**MRPS2 (Small ribosomal subunit protein uS2m) in Homo sapiens (entries 1 to 224 of 672)**

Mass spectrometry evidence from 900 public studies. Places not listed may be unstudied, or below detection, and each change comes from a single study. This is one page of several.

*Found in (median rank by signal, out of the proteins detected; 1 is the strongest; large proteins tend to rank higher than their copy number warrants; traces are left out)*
• OV231 cells [#540 of 7200 (1 study)]
• N/TERT-1 keratinocytes [#820 of 6900 (1 study)]
• PEO1 cells [#810 of 6300 (1 study)]
• NCI-H660 cells [#1100 of 9500 (1 study)]
• CuFi-5 cells [#680 of 3700 (1 study)]
• QBI-293 cells [#980 of 7000 (1 study)]
• NCI-H23 cells [#890 of 5400 (2 studies, 410 to 1400)]
• OV81.2 cells [#1200 of 7200 (1 study)]
• BE(2)-C cells [#1200 of 7400 (1 study)]
• jejunal enteroids [#1200 of 6700 (1 study)]
• prostate cancer cells [#1200 of 7100 (3 studies, 340 to 1800)]
• giant cell tumor of bone cells [#1200 of 7000 (1 study)]
• rectal cancer [#970 of 4000 (1 study)]
• osteosarcoma cells [#1300 of 7100 (1 study)]
• occipital artery [#1000 of 4200 (1 study)]
• MEG-01 cells [#1400 of 7300 (2 studies, 410 to 2300)]
• OVCAR-3 cells [#1400 of 7300 (3 studies, 770 to 1700)]
• A549-ACE2 cells [#1200 of 5700 (3 studies, 1200 to 1900)]
• MCF10A cells [#1300 of 6300 (7 studies, 680 to 2200)]
• A549-ACE2 cells (Homo sapiens with Severe acute respiratory syndrome-related coronavirus) [#1200 of 5700 (1 study)]
• bladder cancer cell lines [#1100 of 4900 (1 study)]
• limbal epithelial stem cells [#1000 of 4100 (1 study)]
• A2780 cells [#1400 of 7300 (3 studies, 1000 to 1700)]
• HT-29 cells [#1500 of 7500 (5 studies, 800 to 3200)]
• LNCaP cells [#1200 of 5000 (8 studies, middle half 1100 to 1900)]
• H1299 cells [#1500 of 7300 (3 studies, 1300 to 3100)]
• colon goblet cells [#1500 of 6800 (1 study)]
• medulloblastoma tumor [#1600 of 8300 (1 study)]
• SW1463 cells [#1700 of 8600 (1 study)]
• intestine [#910 of 2600 (1 study)]
• proximal tubular epithelial cells [#1400 of 6400 (1 study)]
• ACH-3P cells [#910 of 2600 (1 study)]
• RD cells [#1600 of 7700 (2 studies, 1300 to 1800)]
• OE33 cells [#1300 of 5500 (1 study)]
• A549-ACE2 cells (Homo sapiens with Severe acute respiratory syndrome coronavirus 2) [#1400 of 5700 (3 studies, 1300 to 2000)]
• jejunal enterocytes [#1500 of 6200 (1 study)]
• A431 cells [#1700 of 7900 (3 studies, 750 to 2300)]
• HSC-6 cells [#1100 of 3200 (1 study)]
• HL-60 cells [#1400 of 5700 (3 studies, 1200 to 1800)]
• Merkel cell carcinoma xenograft tumor (Homo sapiens with Mus musculus) [#1900 of 11000 (1 study)]
• lymphoma cell lines [#1800 of 9100 (1 study)]
• NB1 cells [#1700 of 8300 (2 studies, 1700 to 1800)]
• BLM cells [#1700 of 7700 (1 study)]
• OMM2.3 cells [#1100 of 3300 (1 study)]
• lung adenocarcinoma cells [#1600 of 7100 (2 studies, 830 to 2400)]
• SK-MEL-2 cells [#1600 of 6600 (1 study)]
• A549 cells (Homo sapiens with Human adenovirus C serotype 5) [#1500 of 5600 (1 study)]
• imBMEP-A cells [#1200 of 3500 (1 study)]
• T24 cells [#1500 of 5700 (3 studies, 1100 to 2500)]
• RMG-1 cells [#980 of 2500 (1 study)]
• pancreatic islets [#1500 of 5800 (2 studies, 1300 to 1700)]
• induced pluripotent stem cells [#1700 of 7300 (16 studies, middle half 1300 to 2500)]
• vertebra bone marrow [#1500 of 5400 (1 study)]
• pelvis bone marrow [#1500 of 5500 (1 study)]
• temporal artery [#1300 of 4200 (1 study)]
• NCI-H292 cells [#900 of 2000 (1 study)]
• SCC-25 cells [#1100 of 3300 (1 study)]
• iPSC-derived cardiomyocytes [#1500 of 6000 (5 studies, 1200 to 3300)]
• pancreatic neuroendocrine neoplasm [#1700 of 7000 (1 study)]
• tumor pericytes [#1500 of 5600 (1 study)]
• intracellular in epithelial cells (Pseudomonas aeruginosa with Homo sapiens) [#1300 of 4200 (1 study)]
• PLB-985 cells [#1600 of 5900 (1 study)]
• RH36 cells [#1300 of 4300 (1 study)]
• T-REx-293 cells [#1700 of 7100 (2 studies, 1400 to 2000)]
• cultured cancer cells [#1900 of 8300 (1 study)]
• induced hepatocytes [#1600 of 5900 (1 study)]
• Huh7 cells (Homo sapiens with MERS coronavirus) [#1700 of 6900 (1 study)]
• hepatic progenitor cells [#1200 of 3400 (1 study)]
• MDA-MB-435 cells [#940 of 2000 (1 study)]
• pluripotent stem cells [#1600 of 5600 (1 study)]
• A549 cells (Homo sapiens with Influenza A virus) [#1800 of 7100 (4 studies, 1200 to 1900)]
• glioblastoma stem cells [#1100 of 2500 (1 study)]
• T47D cells [#1600 of 5600 (5 studies, 1500 to 2900)]
• iPSC-derived cardiac cells [#1800 of 6800 (1 study)]
• astrocytes [#1600 of 5600 (1 study)]
• skin tumor [#1700 of 6500 (1 study)]
• colon organoids [#1600 of 5400 (2 studies, 1400 to 1800)]
• SW620 cells [#1800 of 6800 (3 studies, 1400 to 2200)]
• LNCaP AI cells [#1800 of 6700 (1 study)]
• HepG2 cells [#1700 of 6000 (20 studies, middle half 1600 to 2300)]
• prostate tumor orthograft (Homo sapiens with Mus musculus) [#1200 of 3000 (1 study)]
• KYSE-270 cells [#2000 of 8300 (1 study)]
• SD-1 cells [#1700 of 5700 (1 study)]
• BT-474 cells [#1700 of 5800 (4 studies, 1500 to 2900)]
• gastric cancer cell lines [#1900 of 7500 (1 study)]
• gingival epithelial cells [#740 of 1100 (1 study)]
• astrocytes (Homo sapiens with Human immunodeficiency virus 1 with Severe acute respiratory syndrome coronavirus 2) [#1600 of 5600 (1 study)]
• DU145 cells [#1700 of 6200 (2 studies, 1400 to 2100)]
• SK-MEL-147 cells [#2000 of 8000 (1 study)]
• SU.86.86 cells [#2000 of 7900 (1 study)]
• KG-1 cells [#1800 of 6000 (1 study)]
• SIG-M5 cells [#1700 of 5800 (1 study)]
• HEK293T cells [#1700 of 5600 (36 studies, middle half 1400 to 2300)]
• Huh7 cells (Homo sapiens with SARS coronavirus) [#1800 of 6500 (1 study)]
• heart left ventricle [#1700 of 5500 (3 studies, 1500 to 1700)]
• A673 cells [#1800 of 5900 (2 studies, 1700 to 1800)]
• HEK293T cells (Homo sapiens with Severe acute respiratory syndrome coronavirus 2) [#1700 of 5200 (1 study)]
• IGROV1 cells [#1700 of 5200 (1 study)]
• A549 cells (Homo sapiens with Influenza B virus) [#1700 of 5300 (1 study)]
• embryonic stem cells [#2000 of 7100 (6 studies, 1100 to 4000)]
• neural stem cells [#2100 of 8400 (2 studies, 2100 to 2200)]
• UMRC-2 cells [#1100 of 2400 (1 study)]
• KM12 cells [#1900 of 6700 (1 study)]
• EOL-1 cells [#1800 of 5900 (1 study)]
• H460 cells [#1600 of 4800 (2 studies, 1300 to 2000)]
• NCI-H1975 cells [#2100 of 7900 (1 study)]
• jejunal mucosa [#1900 of 6400 (1 study)]
• A549 cells (Homo sapiens with Severe acute respiratory syndrome coronavirus 2) [#1600 of 4500 (3 studies, 1500 to 2500)]
• OVCAR-8 cells [#1900 of 6300 (2 studies, 700 to 3000)]
• hepatocyte spheroids [#1300 of 3100 (1 study)]
• SK-BR-3 cells [#1600 of 4400 (2 studies, 1400 to 1800)]
• KG-1a cells [#1800 of 6000 (1 study)]
• SH-SY5Y cells [#2100 of 7500 (11 studies, middle half 1700 to 2300)]
• liver sinusoidal endothelial cells [#2000 of 6800 (1 study)]
• IMR-90 cells [#2100 of 7500 (1 study)]
• astrocytes (Homo sapiens with Severe acute respiratory syndrome coronavirus 2) [#1800 of 5600 (1 study)]
• ME-1 cells [#1800 of 5800 (1 study)]
• pericytes [#1900 of 6500 (1 study)]
• HEK293 cells [#1900 of 6200 (42 studies, middle half 1500 to 2200)]
• telencephalic organoids [#1900 of 5900 (1 study)]
• SiHa cells (Homo sapiens with Human papillomavirus type 16) [#1500 of 3900 (1 study)]
• A549 cells [#2000 of 6500 (23 studies, middle half 1800 to 2200)]
• ES-2 cells [#1700 of 4800 (1 study)]
• HCT116 cells [#1900 of 5800 (27 studies, middle half 1500 to 2000)]
• JHOC-5 cells [#2000 of 6900 (2 studies, 1800 to 2300)]
• HAP1 cells [#2100 of 7100 (11 studies, middle half 1800 to 2700)]
• Calu-3 cells [#2100 of 7400 (2 studies, 1900 to 2300)]
• osteoblasts [#2100 of 7100 (1 study)]
• iPSC-derived astrocytes [#2000 of 6800 (4 studies, 1500 to 4100)]
• MO3.13 cells [#1400 of 3200 (1 study)]
• cultured adipocytes [#1900 of 6000 (1 study)]
• H1792 cells [#1300 of 2900 (1 study)]
• SKM-1 cells [#1900 of 6000 (1 study)]
• SK-N-BE(2) cells [#2000 of 6600 (2 studies, 1700 to 2300)]
• U2OS cells [#1800 of 5200 (18 studies, middle half 1700 to 2400)]
• trophectoderm-like cells [#2300 of 8600 (1 study)]
• iPS cells [#2100 of 7100 (2 studies, 1400 to 2800)]
• HaCaT cells [#2100 of 7100 (4 studies, 820 to 2500)]
• OCI-AML5 cells [#1900 of 5900 (1 study)]
• Panc-1 cells [#2100 of 6600 (5 studies, 1700 to 2300)]
• MM6 cells [#2000 of 5900 (1 study)]
• valve interstitial cells [#2200 of 7600 (1 study)]
• Ramos cells [#1700 of 4500 (5 studies, 1600 to 2200)]
• urothelial tumoroids [#1600 of 3800 (1 study)]
• MDA-MB-231-LM2 cells [#1900 of 5600 (1 study)]
• U-87 MG cells [#2200 of 7400 (3 studies, 1600 to 2500)]
• iPSC-derived myoblasts [#2000 of 5700 (1 study)]
• MCF-7 cells [#1900 of 5400 (25 studies, middle half 1600 to 2800)]
• brain endothelial cells [#2400 of 8500 (1 study)]
• DAOY cells [#2000 of 5900 (2 studies, 1600 to 2400)]
• skin organoid epidermis [#2200 of 7100 (1 study)]
• HSMM-C3 cells [#1700 of 4100 (1 study)]
• LS180 cells [#2700 of 11000 (1 study)]
• HEK293 Flp-In cells [#2400 of 8400 (1 study)]
• left ventricle myocardium [#1400 of 2800 (1 study)]
• ML-2 cells [#2000 of 5800 (1 study)]
• MOLM-13 cells [#2000 of 5800 (3 studies, 810 to 2100)]
• Huh7 cells [#2200 of 7400 (9 studies, middle half 2000 to 2400)]
• SK-MEL-239 cells [#1800 of 4700 (1 study)]
• RKO cells [#2000 of 5600 (8 studies, middle half 1500 to 3000)]
• hepatocyte-like cells [#1500 of 3300 (1 study)]
• transplanted colon organoids [#1800 of 4700 (1 study)]
• EA.hy926 cells [#2300 of 7900 (2 studies, 1900 to 2700)]
• bone marrow mesenchymal stem cells [#2000 of 5500 (2 studies, 1400 to 2500)]
• KM12SM cells [#2100 of 6700 (1 study)]
• SNU-C5 cells (Homo sapiens with Escherichia coli) [#2500 of 9100 (1 study)]
• A549-hACE2 cells [#2200 of 6700 (1 study)]
• Huh7 cells (Homo sapiens with Severe acute respiratory syndrome coronavirus 2) [#2300 of 7600 (1 study)]
• hematopoietic stem cells [#1600 of 3500 (1 study)]
• CD4+ CAR-T cells [#1900 of 5100 (1 study)]
• keratinocytes [#1700 of 4000 (5 studies, 1500 to 2000)]
• BT-20 cells [#2100 of 6000 (2 studies, 2000 to 2100)]
• cardiac microtissue [#1500 of 3300 (1 study)]
• OECM-1 cells [#2200 of 6700 (1 study)]
• skin fibroblasts [#2000 of 5700 (3 studies, 1900 to 4300)]
• hepatocytes [#1600 of 3800 (6 studies, 1200 to 2800)]
• KM12C cells [#2200 of 6800 (1 study)]
• lung endothelial cells [#2500 of 8500 (1 study)]
• MV4-11 cells [#2200 of 6700 (5 studies, 1900 to 2500)]
• skeletal muscle [#1800 of 4400 (4 studies, 1200 to 2900)]
• HFF-1 cells [#2000 of 5400 (3 studies, 1800 to 2900)]
• iPSC-derived endothelial cells [#2200 of 6700 (1 study)]
• PC-3 cells [#2100 of 6400 (9 studies, middle half 1600 to 2400)]
• A549-hACE2 cells (Homo sapiens with Severe acute respiratory syndrome coronavirus 2) [#2200 of 6700 (1 study)]
• VCaP cells [#2100 of 6300 (2 studies, 1900 to 2400)]
• KURAMOCHI cells [#1900 of 5100 (1 study)]
• U251 cells [#2200 of 6600 (2 studies, 1800 to 2500)]
• PL-21 cells [#2000 of 5700 (1 study)]
• HMC3 cells [#2400 of 8100 (2 studies, 1600 to 3200)]
• LUHMES cells [#1900 of 4700 (2 studies, 1300 to 2500)]
• pericytes (Homo sapiens with Human immunodeficiency virus 1 with Severe acute respiratory syndrome coronavirus 2) [#2200 of 6500 (1 study)]
• liver spheroids [#2100 of 5900 (1 study)]
• HUVEC [#2200 of 6500 (5 studies, 1400 to 2700)]
• RPMI-8226 cells [#2100 of 6200 (2 studies, 2000 to 2300)]
• pericytes (Homo sapiens with Severe acute respiratory syndrome coronavirus 2) [#2200 of 6500 (1 study)]
• kidney endothelial cells [#2500 of 8500 (1 study)]
• glioma stem cells [#2300 of 7000 (3 studies, 2200 to 3200)]
• pelvis [#2000 of 5400 (1 study)]
• Kasumi-1 cells [#2000 of 5200 (2 studies, 1900 to 2000)]
• SET-2 cells [#2100 of 5900 (1 study)]
• OVSAHO cells [#1900 of 5000 (1 study)]
• Ewing sarcoma cells [#2400 of 7300 (1 study)]
• H4 cells [#2000 of 5100 (1 study)]
• RS4;11 cells [#2100 of 5800 (1 study)]
• SUM159PT cells [#2100 of 5600 (5 studies, 1300 to 3100)]
• Jurkat cells [#2300 of 6700 (12 studies, middle half 2000 to 2700)]
• WM239A cells [#2400 of 7200 (1 study)]
• K562 cells [#2200 of 6200 (19 studies, middle half 1600 to 2600)]
• MDA-MB-231 cells [#2100 of 5700 (23 studies, middle half 1900 to 2400)]
• C3A cells [#1600 of 3400 (1 study)]
• skull bone marrow [#1800 of 4300 (1 study)]
• SW480 cells [#2300 of 6900 (7 studies, 1100 to 3000)]
• myocardium [#1500 of 2800 (1 study)]
• exocrine pancreas [#2100 of 5800 (2 studies, 2000 to 2300)]
• SCC61 cells [#1600 of 3300 (1 study)]
• H441 cells [#2500 of 7600 (3 studies, 1500 to 2600)]
• bone marrow plasma cells [#2200 of 5900 (1 study)]
• cervical squamous cell carcinoma cells [#2300 of 6300 (1 study)]
• 293T cells (Homo sapiens with Severe acute respiratory syndrome coronavirus 2) [#2500 of 7600 (1 study)]
• ChiPS4 cells [#1800 of 3900 (1 study)]
• HEL cells [#2100 of 5500 (1 study)]
• U1 cells (Homo sapiens with Human immunodeficiency virus 1) [#2300 of 6400 (1 study)]
• SNU-C5 cells [#2500 of 8000 (1 study)]
• left ventricle [#2000 of 5000 (5 studies, 1800 to 2500)]